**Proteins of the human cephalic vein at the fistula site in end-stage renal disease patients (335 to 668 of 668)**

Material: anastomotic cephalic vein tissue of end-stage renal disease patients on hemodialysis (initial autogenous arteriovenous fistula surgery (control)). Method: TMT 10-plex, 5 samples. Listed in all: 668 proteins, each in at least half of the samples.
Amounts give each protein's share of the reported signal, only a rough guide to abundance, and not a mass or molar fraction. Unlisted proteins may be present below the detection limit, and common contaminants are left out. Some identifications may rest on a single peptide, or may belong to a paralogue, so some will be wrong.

Complement C1q subcomponent subunit A (C1QA): 100 ppm; CD44 antigen (CD44): 99 ppm; Solute carrier family 25 member 3 (SLC25A3): 98 ppm; Insulin-like growth factor-binding protein 7 (IGFBP7): 97 ppm; Complement component C9 (C9): 96 ppm; 14-3-3 protein theta (YWHAQ): 96 ppm; Dermatopontin (DPT): 95 ppm; Carbonyl reductase [NADPH] 3 (CBR3): 95 ppm; Cell division control protein 42 homolog (CDC42): 94 ppm; Ceruloplasmin (CP): 94 ppm; Cytochrome c oxidase subunit 6C (COX6C): 94 ppm; Platelet basic protein (PPBP): 93 ppm.
Small ribosomal subunit protein uS4 (RPS9): 92 ppm; Zinc finger protein 469 (ZNF469): 91 ppm; Citrate synthase, mitochondrial (CS): 91 ppm; Matrilin-2 (MATN2): 88 ppm; Importin subunit beta-1 (KPNB1): 87 ppm; Ketosamine-3-kinase (FN3KRP): 87 ppm; Non-selective voltage-gated ion channel VDAC1 (VDAC1): 87 ppm; Thymosin beta-4 (TMSB4X): 87 ppm; Flotillin-2 (FLOT2): 86 ppm; Enoyl-CoA hydratase, mitochondrial (ECHS1): 86 ppm; Myotrophin (MTPN): 85 ppm; Transmembrane protein 205 (TMEM205): 85 ppm.
Receptor expression-enhancing protein 5 (REEP5): 84 ppm; Ras-related protein Rap-1b (RAP1B): 84 ppm; GTPase KRas (KRAS): 83 ppm; Sideroflexin-3 (SFXN3): 83 ppm; Heat shock-related 70 kDa protein 2 (HSPA2): 83 ppm; Alpha-1B-glycoprotein (A1BG): 83 ppm; CD9 antigen (CD9): 82 ppm; Rho GTPase-activating protein 1 (ARHGAP1): 82 ppm; Far upstream element-binding protein 2 (KHSRP): 81 ppm; Putative hydrolase DDAH2 (DDAH2): 81 ppm; Guanine nucleotide-binding protein subunit alpha-12 (GNA12): 80 ppm; Mini-chromosome maintenance complex-binding protein (MCMBP): 80 ppm.
Beta-2-microglobulin (B2M): 80 ppm; Olfactomedin-like protein 1 (OLFML1): 79 ppm; Microfibrillar-associated protein 5 (MFAP5): 79 ppm; Adipogenesis regulatory factor (ADIRF): 79 ppm; Guanine nucleotide-binding protein G(s) subunit alpha isoforms XLas (GNAS): 77 ppm; Coagulation factor XIII A chain (F13A1): 77 ppm; Nucleoside diphosphate kinase B (NME2): 77 ppm; Histone H2AX (H2AX): 77 ppm; Vinexin (SORBS3): 77 ppm; Small ribosomal subunit protein eS4, Y isoform 1 (RPS4Y1): 77 ppm; Cathepsin G (CTSG): 76 ppm; High mobility group protein B1 (HMGB1): 76 ppm.
Calponin-3 (CNN3): 76 ppm; Brain acid soluble protein 1 (BASP1): 76 ppm; Filamin A-interacting protein 1-like (FILIP1L): 75 ppm; DNA helicase MCM8 (MCM8): 75 ppm; Dystonin (DST): 74 ppm; EH domain-containing protein 1 (EHD1): 74 ppm; Nuclear transport factor 2 (NUTF2): 73 ppm; Beta-2-syntrophin (SNTB2): 73 ppm; Voltage-gated monoatomic cation channel TMEM109 (TMEM109): 72 ppm; Aldehyde dehydrogenase, mitochondrial (ALDH2): 72 ppm; Small ribosomal subunit protein uS7 (RPS5): 72 ppm; Thioredoxin (TXN): 71 ppm.
Keratin, type I cytoskeletal 18 (KRT18): 71 ppm; Tubulin-specific chaperone A (TBCA): 70 ppm; Eukaryotic translation initiation factor 5A-2 (EIF5A2): 70 ppm; Procollagen galactosyltransferase 1 (COLGALT1): 69 ppm; Complement C1s subcomponent (C1S): 69 ppm; Filamin-binding LIM protein 1 (FBLIM1): 69 ppm; Protein enabled homolog (ENAH): 69 ppm; Actin-related protein 2/3 complex subunit 3 (ARPC3): 69 ppm; Small ribosomal subunit protein uS10 (RPS20): 68 ppm; Glutamine amidotransferase-like class 1 domain-containing protein 3, mitochondrial (GATD3): 68 ppm; Transaldolase (TALDO1): 68 ppm; Utrophin (UTRN): 68 ppm.
ATP synthase peripheral stalk subunit b, mitochondrial (ATP5PB): 66 ppm; Immunoglobulin kappa light chain (P0DOX7): 66 ppm; Fructose-bisphosphate aldolase C (ALDOC): 66 ppm; Astrocytic phosphoprotein PEA-15 (PEA15): 65 ppm; Calpain-1 catalytic subunit (CAPN1): 65 ppm; Parkinson disease protein 7 (PARK7): 65 ppm; Calcium/calmodulin-dependent protein kinase type II subunit gamma (CAMK2G): 65 ppm; Cystatin-C (CST3): 64 ppm; Mitochondrial fission factor (MFF): 64 ppm; Alpha-actinin-2 (ACTN2): 63 ppm; Transketolase (TKT): 63 ppm; Caspase recruitment domain-containing protein 11 (CARD11): 63 ppm.
Large ribosomal subunit protein eL14 (RPL14): 62 ppm; MICOS complex subunit MIC19 (CHCHD3): 61 ppm; Large ribosomal subunit protein P2 (RPLP2): 61 ppm; Stress-70 protein, mitochondrial (HSPA9): 59 ppm; Xaa-Pro dipeptidase (PEPD): 59 ppm; RNA-binding protein Raly (RALY): 59 ppm; 2-oxoglutarate dehydrogenase complex component E1 (OGDH): 59 ppm; Large ribosomal subunit protein eL6 (RPL6): 58 ppm; CD81 antigen (CD81): 58 ppm; Pyruvate kinase PKM (PKM): 58 ppm; NADH dehydrogenase [ubiquinone] 1 beta subcomplex subunit 4 (NDUFB4): 57 ppm; Ubiquitin-like modifier-activating enzyme 1 (UBA1): 57 ppm.
Aconitate hydratase, mitochondrial (ACO2): 56 ppm; Tryptase alpha/beta-1 (TPSAB1): 56 ppm; Lysosome-associated membrane glycoprotein 1 (LAMP1): 56 ppm; Cartilage oligomeric matrix protein (COMP): 56 ppm; Tetranectin (CLEC3B): 55 ppm; Cathepsin D (CTSD): 55 ppm; CD63 antigen (CD63): 54 ppm; Coronin-1B (CORO1B): 54 ppm; Actin-related protein 2/3 complex subunit 5 (ARPC5): 53 ppm; Succinate dehydrogenase [ubiquinone] flavoprotein subunit, mitochondrial (SDHA): 53 ppm; Putative ubiquitin-conjugating enzyme E2 N-like (UBE2NL): 53 ppm; Endonuclease domain-containing 1 protein (ENDOD1): 52 ppm.
Adenylyl cyclase-associated protein 2 (CAP2): 52 ppm; Thy-1 membrane glycoprotein (THY1): 52 ppm; B-cell receptor-associated protein 31 (BCAP31): 52 ppm; Calponin-2 (CNN2): 52 ppm; Large ribosomal subunit protein uL14 (RPL23): 51 ppm; Prohibitin 1 (PHB1): 51 ppm; T-complex protein 1 subunit delta (CCT4): 50 ppm; T-complex protein 1 subunit zeta (CCT6A): 50 ppm; Proteasome subunit alpha type-5 (PSMA5): 50 ppm; Lamin-B1 (LMNB1): 50 ppm; NADH-cytochrome b5 reductase 1 (CYB5R1): 49 ppm; Serine/arginine-rich splicing factor 2 (SRSF2): 49 ppm.
Elongation factor 1-delta (EEF1D): 49 ppm; Microtubule-associated protein 4 (MAP4): 48 ppm; Inositol 1,4,5-triphosphate receptor associated 1 (IRAG1): 48 ppm; Elongation factor Tu, mitochondrial (TUFM): 48 ppm; Large ribosomal subunit protein eL30 (RPL30): 48 ppm; Histone H1.5 (H1-5): 47 ppm; Actin-related protein 2 (ACTR2): 47 ppm; cGMP-dependent protein kinase 1 (PRKG1): 46 ppm; Heterogeneous nuclear ribonucleoprotein R (HNRNPR): 46 ppm; Epididymal secretory glutathione peroxidase (GPX5): 45 ppm; ATP synthase peripheral stalk subunit OSCP, mitochondrial (ATP5PO): 45 ppm; Collagen alpha-5(VI) chain (COL6A5): 45 ppm.
Large ribosomal subunit protein uL10 (RPLP0): 45 ppm; Tubulin alpha-1B chain (TUBA1B): 44 ppm; Histone H3.3 (H3-3A): 44 ppm; Large ribosomal subunit protein uL22 (RPL17): 44 ppm; Dystrobrevin alpha (DTNA): 43 ppm; Heterogeneous nuclear ribonucleoprotein K (HNRNPK): 43 ppm; Integrin alpha-5 (ITGA5): 43 ppm; Collagen alpha-1(XII) chain (COL12A1): 43 ppm; Apolipoprotein C-I (APOC1): 43 ppm; Actin-related protein 3 (ACTR3): 43 ppm; BOS complex subunit NOMO2 (NOMO2): 42 ppm; Barrier-to-autointegration factor (BANF1): 42 ppm.
Serine/threonine-protein phosphatase 2A 65 kDa regulatory subunit A alpha isoform (PPP2R1A): 42 ppm; Alpha-1-acid glycoprotein 2 (ORM2): 42 ppm; Latent-transforming growth factor beta-binding protein 1 (LTBP1): 41 ppm; Telomere-associated protein RIF1 (RIF1): 41 ppm; Soluble scavenger receptor cysteine-rich domain-containing protein SSC5D (SSC5D): 40 ppm; Cytosol aminopeptidase (LAP3): 40 ppm; Large ribosomal subunit protein eL33 (RPL35A): 40 ppm; ADP/ATP translocase 1 (SLC25A4): 40 ppm; ATP-dependent 6-phosphofructokinase, liver type (PFKL): 39 ppm; Protein 4.2 (EPB42): 39 ppm; Prothrombin (F2): 39 ppm; Rho-associated protein kinase 2 (ROCK2): 38 ppm.
ATP synthase peripheral stalk subunit d, mitochondrial (ATP5PD): 38 ppm; Immunoglobulin kappa variable 1-6 (IGKV1-6): 38 ppm; Septin-9 (SEPTIN9): 38 ppm; Glucosidase 2 subunit beta (PRKCSH): 37 ppm; Junctophilin-2 (JPH2): 37 ppm; Tubulin polymerization-promoting protein family member 3 (TPPP3): 37 ppm; Tubulin beta-6 chain (TUBB6): 37 ppm; Extended synaptotagmin-1 (ESYT1): 37 ppm; Immunoglobulin kappa variable 2D-40 (IGKV2D-40): 36 ppm; Actin, alpha cardiac muscle 1 (ACTC1): 36 ppm; Unconventional myosin-Id (MYO1D): 36 ppm; Serine-threonine kinase receptor-associated protein (STRAP): 36 ppm.
Pigment epithelium-derived factor (SERPINF1): 35 ppm; Inter-alpha-trypsin inhibitor heavy chain H4 (ITIH4): 35 ppm; 2,4-dienoyl-CoA reductase [(3E)-enoyl-CoA-producing], mitochondrial (DECR1): 35 ppm; Thioredoxin reductase 1, cytoplasmic (TXNRD1): 35 ppm; Small ribosomal subunit protein uS3 (RPS3): 35 ppm; Mitotic checkpoint protein BUB3 (BUB3): 35 ppm; Large ribosomal subunit protein uL11 (RPL12): 34 ppm; Heterogeneous nuclear ribonucleoprotein A1-like 2 (HNRNPA1L2): 34 ppm; Phosphoglucomutase-1 (PGM1): 34 ppm; CCN family member 5 (CCN5): 33 ppm; 26S proteasome non-ATPase regulatory subunit 9 (PSMD9): 33 ppm; Neutrophil elastase (ELANE): 33 ppm.
Delta-sarcoglycan (SGCD): 32 ppm; Growth factor receptor-bound protein 2 (GRB2): 32 ppm; Cadherin-13 (CDH13): 32 ppm; Laminin subunit alpha-2 (LAMA2): 32 ppm; Cytochrome c oxidase subunit NDUFA4 (NDUFA4): 32 ppm; 26S proteasome non-ATPase regulatory subunit 2 (PSMD2): 31 ppm; Integrin beta-3 (ITGB3): 31 ppm; Cytochrome c1, heme protein, mitochondrial (CYC1): 31 ppm; C4b-binding protein alpha chain (C4BPA): 31 ppm; Filamin-B (FLNB): 30 ppm; Prohibitin-2 (PHB2): 30 ppm; Immunoglobulin kappa variable 1-27 (IGKV1-27): 30 ppm.
Dynactin subunit 1 (DCTN1): 30 ppm; Ezrin (EZR): 30 ppm; UV excision repair protein RAD23 homolog A (RAD23A): 30 ppm; Synaptopodin (SYNPO): 29 ppm; Proteasome subunit alpha type-6 (PSMA6): 29 ppm; Immunoglobulin heavy constant alpha 2 (IGHA2): 28 ppm; Ras-related protein R-Ras2 (RRAS2): 28 ppm; Small ribosomal subunit protein uS13 (RPS18): 28 ppm; Neutral alpha-glucosidase AB (GANAB): 28 ppm; Heterogeneous nuclear ribonucleoprotein H (HNRNPH1): 28 ppm; Adiponectin (ADIPOQ): 28 ppm; All-trans-retinol dehydrogenase [NAD(+)] ADH1B (ADH1B): 27 ppm.
von Willebrand factor A domain-containing protein 1 (VWA1): 27 ppm; Heterochromatin protein 1-binding protein 3 (HP1BP3): 27 ppm; Large ribosomal subunit protein P1 (RPLP1): 27 ppm; Myeloid-associated differentiation marker (MYADM): 27 ppm; Ras-related protein Rab-1B (RAB1B): 27 ppm; Cytochrome b-c1 complex subunit 1, mitochondrial (UQCRC1): 27 ppm; Actin-related protein 2/3 complex subunit 2 (ARPC2): 27 ppm; Apolipoprotein D (APOD): 27 ppm; Plastin-3 (PLS3): 26 ppm; Histidine-rich glycoprotein (HRG): 26 ppm; Ectonucleoside triphosphate diphosphohydrolase 1 (ENTPD1): 26 ppm; Reticulocalbin-1 (RCN1): 25 ppm.
Olfactomedin-like protein 3 (OLFML3): 25 ppm; Mitochondrial fission 1 protein (FIS1): 25 ppm; Glyoxylate reductase/hydroxypyruvate reductase (GRHPR): 25 ppm; ADP/ATP translocase 3 (SLC25A6): 25 ppm; Platelet-activating factor acetylhydrolase IB subunit alpha2 (PAFAH1B2): 25 ppm; Platelet-derived growth factor receptor beta (PDGFRB): 25 ppm; Ubiquitin carboxyl-terminal hydrolase 37 (USP37): 25 ppm; Latexin (LXN): 24 ppm; Inositol 1,4,5-trisphosphate-gated calcium channel ITPR1 (ITPR1): 24 ppm; Collagen alpha-1(XV) chain (COL15A1): 24 ppm; Major vault protein (MVP): 24 ppm; 3-hydroxyacyl-CoA dehydrogenase type-2 (HSD17B10): 24 ppm.
UTP--glucose-1-phosphate uridylyltransferase (UGP2): 24 ppm; T-complex protein 1 subunit epsilon (CCT5): 24 ppm; Nestin (NES): 24 ppm; Acyl-CoA-binding protein (DBI): 24 ppm; Vitronectin (VTN): 23 ppm; Antithrombin-III (SERPINC1): 23 ppm; Apoptosis-inducing factor 1, mitochondrial (AIFM1): 22 ppm; Heterogeneous nuclear ribonucleoprotein M (HNRNPM): 22 ppm; Large ribosomal subunit protein uL13 (RPL13A): 22 ppm; Plasma protease C1 inhibitor (SERPING1): 21 ppm; Cysteine and glycine-rich protein 2 (CSRP2): 21 ppm; Histone H1.10 (H1-10): 21 ppm.
Small ribosomal subunit protein eS12 (RPS12): 21 ppm; Calpain small subunit 1 (CAPNS1): 20 ppm; Tubulin alpha-1A chain (TUBA1A): 19 ppm; 14 kDa phosphohistidine phosphatase (PHPT1): 19 ppm; High mobility group nucleosome-binding domain-containing protein 4 (HMGN4): 18 ppm; Complement factor B (CFB): 18 ppm; Elastin (ELN): 18 ppm; Stomatin (STOM): 17 ppm; Protein phosphatase 1 regulatory subunit 14A (PPP1R14A): 17 ppm; Transcriptional activator protein Pur-alpha (PURA): 17 ppm; Signal transducer and activator of transcription 6 (STAT6): 17 ppm; Actin-related protein 2/3 complex subunit 1B (ARPC1B): 16 ppm.
Band 4.1-like protein 2 (EPB41L2): 16 ppm; Nuclear mitotic apparatus protein 1 (NUMA1): 16 ppm; Dynactin subunit 3 (DCTN3): 15 ppm; Tripeptidyl-peptidase 1 (TPP1): 15 ppm; Heterogeneous nuclear ribonucleoprotein U (HNRNPU): 15 ppm; Ras-related protein Rab-35 (RAB35): 15 ppm; Serine/threonine-protein phosphatase 2A catalytic subunit beta isoform (PPP2CB): 15 ppm; Dihydrolipoyl dehydrogenase, mitochondrial (DLD): 14 ppm; Proteasome subunit alpha type-4 (PSMA4): 14 ppm; D-dopachrome decarboxylase (DDT): 14 ppm; Fumarylacetoacetase (FAH): 14 ppm; Serine/threonine-protein phosphatase PP1-alpha catalytic subunit (PPP1CA): 13 ppm.
Musculoskeletal embryonic nuclear protein 1 (MUSTN1): 13 ppm; Complement factor H-related protein 3 (CFHR3): 13 ppm; Elongation factor 1-gamma (EEF1G): 13 ppm; Thrombospondin-2 (THBS2): 13 ppm; Neurocalcin-delta (NCALD): 12 ppm; Glycine--tRNA ligase (GARS1): 12 ppm; Transmembrane protein 245 (TMEM245): 12 ppm; Immunoglobulin lambda constant 7 (IGLC7): 12 ppm; Eukaryotic translation initiation factor 3 subunit A (EIF3A): 12 ppm; Chaperone Ric-8A (RIC8A): 12 ppm; Olfactory receptor 1M1 (OR1M1): 12 ppm; Charged multivesicular body protein 4b (CHMP4B): 12 ppm.
Basal cell adhesion molecule (BCAM): 12 ppm; Heterogeneous nuclear ribonucleoprotein L (HNRNPL): 12 ppm; Serine/threonine-protein phosphatase 2A activator (PTPA): 12 ppm; Protein 4.1 (EPB41): 11 ppm; Platelet-activating factor acetylhydrolase IB subunit alpha1 (PAFAH1B3): 11 ppm; Talin-2 (TLN2): 11 ppm; Peroxidasin homolog (PXDN): 11 ppm; Hexokinase-1 (HK1): 11 ppm; Dynactin subunit 2 (DCTN2): 10 ppm; Adaptin ear-binding coat-associated protein 2 (NECAP2): 10 ppm; Poly(rC)-binding protein 2 (PCBP2): 10 ppm; Somatomedin-B and thrombospondin type-1 domain-containing protein (SBSPON): 9.9 ppm.
Galectin-3-binding protein (LGALS3BP): 9.4 ppm; Alpha-synuclein (SNCA): 8.7 ppm; UDP-glucose 6-dehydrogenase (UGDH): 8.7 ppm; Splicing factor 3B subunit 1 (SF3B1): 8.6 ppm; Ubiquitin carboxyl-terminal hydrolase isozyme L1 (UCHL1): 8.3 ppm; Glutathione reductase, mitochondrial (GSR): 8.3 ppm; RNA transcription, translation and transport factor protein (RTRAF): 8.1 ppm; Protein S100-A16 (S100A16): 8.1 ppm; Integrin alpha-7 (ITGA7): 8 ppm; Transforming protein RhoA (RHOA): 7.7 ppm; Thioredoxin domain-containing protein 5 (TXNDC5): 7.5 ppm; Latent-transforming growth factor beta-binding protein 4 (LTBP4): 7.3 ppm.
Glycerol-3-phosphate dehydrogenase, mitochondrial (GPD2): 6.7 ppm; Aspartate aminotransferase, mitochondrial (GOT2): 6.1 ppm; Ras-related protein Rab-5C (RAB5C): 6 ppm; Sodium/potassium-transporting ATPase subunit alpha-1 (ATP1A1): 5.9 ppm; Heterogeneous nuclear ribonucleoprotein H3 (HNRNPH3): 5.8 ppm; Synaptic vesicle membrane protein VAT-1 homolog (VAT1): 5.7 ppm; Poly(rC)-binding protein 1 (PCBP1): 4.9 ppm; Solute carrier family 2, facilitated glucose transporter member 1 (SLC2A1): 4.9 ppm; Histone H3.1t (H3-4): 4.8 ppm; Early endosome antigen 1 (EEA1): 4.8 ppm; Putative beta-actin-like protein 3 (POTEKP): 4.7 ppm; Protein kinase C and casein kinase substrate in neurons protein 2 (PACSIN2): 4.7 ppm.
Cold shock domain-containing protein E1 (CSDE1): 4.6 ppm; Protein disulfide-isomerase A6 (PDIA6): 4.3 ppm; Protein CutA (CUTA): 4.2 ppm; Alpha-1-antichymotrypsin (SERPINA3): 4.1 ppm; Prolyl 3-hydroxylase 1 (P3H1): 3.9 ppm; Programmed cell death protein 6 (PDCD6): 3.8 ppm; High mobility group protein B2 (HMGB2): 3.8 ppm; CDP-diacylglycerol--inositol 3-phosphatidyltransferase (CDIPT): 3.7 ppm; Mitochondrial inner membrane protein Mpv17 (MPV17): 3.6 ppm; Sortilin (SORT1): 3.5 ppm; Probable oxidoreductase PXDNL (PXDNL): 3.5 ppm; Fibronectin type III domain-containing protein 3B (FNDC3B): 3.3 ppm.
Protein phosphatase 1 regulatory subunit 12B (PPP1R12B): 3.2 ppm; RUN and FYVE domain-containing protein 1 (RUFY1): 3.1 ppm; Adenosine 5'-monophosphoramidase HINT1 (HINT1): 3.1 ppm; Transforming growth factor-beta receptor-associated protein 1 (TGFBRAP1): 3 ppm; Histone H1.3 (H1-3): 2.5 ppm; Interferon regulatory factor 2-binding protein 2 (IRF2BP2): 2.1 ppm; Retinol-binding protein 4 (RBP4): 2 ppm; Sushi domain-containing protein 2 (SUSD2): 1.9 ppm; Ribonuclease 4 (RNASE4): 1.9 ppm; Ral GTPase-activating protein subunit alpha-1 (RALGAPA1): 0.62 ppm.